# Zng1 Zinc-regulated GTPase metalloprotein activator 1, Rattus norvegicus

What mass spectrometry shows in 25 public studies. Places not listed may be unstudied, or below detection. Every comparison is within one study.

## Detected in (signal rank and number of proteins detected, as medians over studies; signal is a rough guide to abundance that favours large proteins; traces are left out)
- testis | #1200 of 3000 (4 studies, 1000 to 1900)
- PC12 cells | #1300 of 2900 (2 studies, 580 to 2100)
- bone marrow mesenchymal stromal cells | #2100 of 7300 (1 study)
- lateral septum | #1500 of 3800 (1 study)
- RCS cells | #1500 of 3400 (1 study)
- INS-1 832/13 cells | #1600 of 3200 (1 study)
- INS-1 cells | #2100 of 5000 (1 study)
- heart primordium | #3100 of 7200 (1 study)
- liver | #2500 of 4100 (1 study)
- neurointermediate lobe of pituitary | #3500 of 7800 (1 study)
- spinal cord | #3000 of 5700 (2 studies, 1800 to 4200)
- right ventricle | #3000 of 5300 (1 study)
- left ventricle | #3200 of 5400 (1 study)
- right atrium | #3500 of 5700 (1 study)
- left atrium | #3500 of 5600 (1 study)
- heart | #3500 of 5500 (2 studies, 2900 to 4000)
- primitive heart tube | #4000 of 7100 (1 study)
- cultured neuronal cells | #3800 of 6300 (1 study)
- hippocampus | #4600 of 8500 (2 studies, 4400 to 4800)
- NR8383 cells | #4200 of 6000 (1 study)
- kidney | #4500 of 6500 (2 studies, 3500 to 5600)

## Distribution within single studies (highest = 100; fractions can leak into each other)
- testis 100, kidney 34, lung 17

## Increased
- 3 days of differentiation vs undifferentiated myoblasts [membrane-enriched fraction of rat L6 myoblast cell line differentiated into myotubes]: 1.4-fold (n=3)
- 7-day myotubes vs undifferentiated myoblasts [membrane-enriched fraction of rat L6 myoblast cell line differentiated into myotubes]: 1.8-fold (n=3)
- ATG5 knockout vs wild type [rat PC12 cells (total cell lysate)]: 2-fold (n=3)

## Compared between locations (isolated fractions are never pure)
- testis vs kidney [Rattus norvegicus]: 3-fold higher (n=4)